Title: Mus musculus Transmembrane protease serine 11B-like protein (Tmprss11b) [Q14C59]

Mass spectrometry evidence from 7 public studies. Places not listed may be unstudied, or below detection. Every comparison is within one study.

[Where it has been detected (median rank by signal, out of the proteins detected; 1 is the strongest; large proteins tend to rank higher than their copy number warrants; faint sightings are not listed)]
- saliva; rank 1100 of 2700 (1 study)
- mast cells; rank 2800 of 6600 (1 study)
- dorsal root ganglion; rank 3400 of 8800 (2 studies, 3200 to 3700)
- adipose tissue; rank 4000 of 6500 (1 study)

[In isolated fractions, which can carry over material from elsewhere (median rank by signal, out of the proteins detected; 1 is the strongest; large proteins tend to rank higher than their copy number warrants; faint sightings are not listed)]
- TKE2 cells, extracellular vesicles; rank 82 of 1200 (1 study)

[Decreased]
- cultured mouse keratinocytes co-cultured with dermal fibroblasts; Foxn1 overexpression vs GFP control, both in normoxia: 2.6-fold
- cultured mouse keratinocytes co-cultured with dermal fibroblasts; Foxn1 overexpression vs GFP control, both in hypoxia: 3.2-fold
- cultured primary mouse mast cells; IgE and IL-4 vs untreated: 1.6-fold (n=4)

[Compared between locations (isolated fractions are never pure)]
- Mus musculus; dorsal spinal cord vs dorsal root ganglia: quantified only in DRG (n=6)